**Rattus norvegicus BolA family member 2 (AABR07034928.1) [A0A8I6B1N2]**

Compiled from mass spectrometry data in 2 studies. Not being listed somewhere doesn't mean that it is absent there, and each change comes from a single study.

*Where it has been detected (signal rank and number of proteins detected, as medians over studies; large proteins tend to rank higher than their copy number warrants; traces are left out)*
* INS-1E cells | rank 2000 of 10000 (1 study)

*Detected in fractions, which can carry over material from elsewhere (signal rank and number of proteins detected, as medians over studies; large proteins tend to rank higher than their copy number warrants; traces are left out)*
* INS-1E cells, cytoplasm | rank 820 of 6800 (1 study)

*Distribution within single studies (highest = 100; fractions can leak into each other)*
* fractions of INS-1E cells: cytoplasm 100, whole 28, membranes 3, nucleus 2

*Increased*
* angiotumoroid (tumor cells plus microvascular fragments) vs tumor cell spheroid [angiotumoroids of primary rat breast tumor cells co-cultured with adipose-derived microvascular fragments in low-attachment culture vs spheroids of primary rat breast tumor cells grown in low-attachment culture]: 1.7x (n=4)

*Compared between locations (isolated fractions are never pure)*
* cytoplasm vs total lysate [Rattus norvegicus INS-1E cells]: 2.7x higher (n=3)
* membrane fraction vs total lysate [Rattus norvegicus INS-1E cells]: 12x lower (n=3)
* nucleus vs total lysate [Rattus norvegicus INS-1E cells]: 16x lower (n=3)